Title: Efa6, PH and SEC7 domain-containing protein in Drosophila melanogaster

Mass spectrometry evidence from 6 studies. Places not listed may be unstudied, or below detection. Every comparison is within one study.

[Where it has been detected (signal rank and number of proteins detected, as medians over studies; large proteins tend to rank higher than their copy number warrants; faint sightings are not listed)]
- S2R+ cells | no. 2300 of 4200 (1 study)
- larva | no. 3000 of 5000 (1 study)
- prepupa | no. 3600 of 6900 (1 study)
- head | no. 3400 of 5800 (2 studies, 3100 to 3800)
- testis | no. 3700 of 5700 (1 study)

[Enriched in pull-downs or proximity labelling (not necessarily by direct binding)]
- hangover-GFP anti-GFP IP vs untagged control anti-GFP IP — nuclear extracts of Drosophila S2 cells — 3.1× (n=3)